## IGKV3D-20 – Immunoglobulin kappa variable 3D-20, Homo sapiens

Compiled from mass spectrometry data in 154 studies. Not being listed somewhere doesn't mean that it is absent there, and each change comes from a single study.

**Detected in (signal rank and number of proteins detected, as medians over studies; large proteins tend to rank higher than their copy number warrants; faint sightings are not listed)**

  skull: #35 of 3300 (1 study)
  drain fluid: #44 of 1500 (1 study)
  trigeminal ganglion: #64 of 2300 (1 study)
  ovary: #130 of 2300 (1 study)
  bronchoalveolar lavage fluid: #110 of 1400 (2 studies, 47 to 180)
  tear fluid: #160 of 2700 (4 studies, 70 to 1300)
  aortic valve: #210 of 3800 (1 study)
  blood plasma: #74 of 360 (42 studies, middle half 52 to 110)
  blood serum: #80 of 400 (12 studies, middle half 69 to 98)
  thrombus: #210 of 2300 (1 study)
  gingival crevicular fluid: #130 of 880 (1 study)
  mitral valve: #290 of 3000 (1 study)
  synovial fluid: #73 of 180 (1 study)
  vitreous humor: #130 of 610 (2 studies, 98 to 170)
  appendix: #330 of 2000 (1 study)
  tonsil: #360 of 2200 (1 study)
  lung adenocarcinoma: #540 of 4800 (2 studies, 180 to 890)
  aqueous humor: #240 of 780 (5 studies, 140 to 420)
  bile: #380 of 2000 (2 studies, 270 to 500)
  blood plasma (Homo sapiens with Severe acute respiratory syndrome coronavirus 2): #190 of 290 (1 study)
  subcutaneous adipose tissue: #860 of 4800 (2 studies, 200 to 1500)
  semen: #560 of 1800 (1 study)
  dermis: #570 of 1800 (2 studies, 360 to 780)
  pancreatic stroma: #990 of 5300 (1 study)
  head and neck squamous cell carcinoma tumor: #1300 of 9200 (1 study)
  placenta: #620 of 2000 (2 studies, 310 to 940)
  ovarian carcinoma: #940 of 4400 (1 study)
  lymph node: #640 of 2000 (1 study)
  lung: #1300 of 7300 (4 studies, 530 to 3400)
  thyroid: #710 of 2100 (2 studies, 610 to 820)
  liver metastasis: #1300 of 7000 (1 study)
  liver: #1100 of 4400 (6 studies, 820 to 1700)
  seminal vesicle: #710 of 1800 (1 study)
  breast: #1100 of 3500 (2 studies, 75 to 2100)
  left ventricle myocardium: #520 of 800 (1 study)
  anus: #940 of 2600 (1 study)
  prostate: #1400 of 4700 (2 studies, 380 to 2400)
  colorectal adenoma: #1500 of 5200 (2 studies, 280 to 2600)
  Burkitt lymphoma tumor: #1400 of 4900 (1 study)
  colon: #1400 of 4600 (4 studies, 430 to 2800)
  uterine fluid: #1100 of 2400 (1 study)
  adrenal gland: #1700 of 6300 (3 studies, 380 to 3800)
  skeletal muscle fibers: #940 of 1800 (3 studies, 650 to 1000)
  myocardium: #1800 of 6000 (1 study)
  carotid atherosclerotic plaque: #950 of 1600 (1 study)
  exocrine pancreas parenchyma: #1900 of 5900 (1 study)
  esophagus: #2100 of 5900 (2 studies, 1200 to 3100)
  skin: #1600 of 3400 (3 studies, 730 to 1600)
  melanoma: #2200 of 6100 (2 studies, 540 to 3900)
  fibroblastic foci: #1500 of 2700 (1 study)
  skeletal muscle: #1500 of 2800 (4 studies, 1200 to 1800)
  sonicate fluid: #1500 of 2700 (1 study)
  heart: #1700 of 3200 (2 studies, 1100 to 2300)
  pancreas: #2400 of 5500 (2 studies, 1400 to 3400)
  oral squamous cell carcinoma: #2600 of 4600 (1 study)
  craniopharyngioma: #2300 of 3600 (1 study)
  endometrium: #2600 of 4000 (1 study)
  nasal mucosa: #2700 of 4000 (1 study)
  synovial membrane: #3800 of 7000 (1 study)
  leukemic stem/progenitor cells: #4500 of 7800 (1 study)
  mobilized peripheral blood CD34+ cells: #5000 of 8300 (1 study)

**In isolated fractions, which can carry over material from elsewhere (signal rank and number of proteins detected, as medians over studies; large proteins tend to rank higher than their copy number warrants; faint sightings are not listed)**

  musculoskeletal amyloidoma, Congo red-positive regions: #22 of 260 (1 study)
  cerebrospinal fluid, bead-enriched fraction: #67 of 880 (1 study)
  urine, light chain extract: #45 of 160 (1 study)
  saliva, extracellular vesicles: #120 of 720 (2 studies, 54 to 190)
  blood plasma, depleted of abundant proteins: #270 of 2200 (5 studies, 160 to 580)
  blood plasma, perchloric acid-soluble fraction: #160 of 660 (1 study)
  blood serum, depleted of abundant proteins: #190 of 740 (3 studies, 37 to 210)
  aorta, whole extract: #360 of 1200 (1 study)

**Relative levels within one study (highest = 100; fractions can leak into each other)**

  fractions of blood plasma: whole 100, extracellular vesicles 64, depleted of abundant proteins 1

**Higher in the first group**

  extracellular vesicles isolated from human amniotic fluid | term vs second trimester gestation | 1.9x (n=6)
  early-stage non-small cell lung cancer tumours | squamous cell carcinoma vs adenocarcinoma | 1.5x (n=32)
  urine of people in living kidney transplantation | recipients 4 weeks after transplantation vs donors before transplantation | 3.8x (n=23)
  urine of people in living kidney transplantation | recipients 1 year after transplantation vs donors before transplantation | 3.7x (n=4)
  tissue-engineered human veins | reconditioning with whole blood vs decellularized | 1.7x (n=15)

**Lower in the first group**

  large extracellular vesicles isolated from blood plasma of healthy adults | 7 days storage vs immediate processing, citrate tube | 2.8x (n=3)
  full-thickness skin biopsies from leg wounds of healthy older adults | 2 days after wounding vs 1 day after wounding | 1.3x (n=14)

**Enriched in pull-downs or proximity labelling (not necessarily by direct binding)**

  Strep-Tactin pull-downs from pooled human blood plasma | streptolysin O pull-down vs GFP alone, undiluted plasma | 21x (n=3, technical repeats)
  Strep-Tactin pull-downs from pooled human blood plasma | C5a peptidase pull-down vs GFP alone, undiluted plasma | 15x (n=3, technical repeats)
  Strep-Tactin pull-downs from pooled human blood plasma | streptolysin O pull-down vs GFP alone, plasma diluted to 50% | 25x (n=3, technical repeats)
  Strep-Tactin pull-downs from pooled human blood plasma | C5a peptidase pull-down vs GFP alone, plasma diluted to 50% | 13x (n=3, technical repeats)

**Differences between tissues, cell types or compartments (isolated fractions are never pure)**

  Homo sapiens blood plasma | extracellular vesicles vs neat plasma | 2.1x higher (n=2, technical repeats)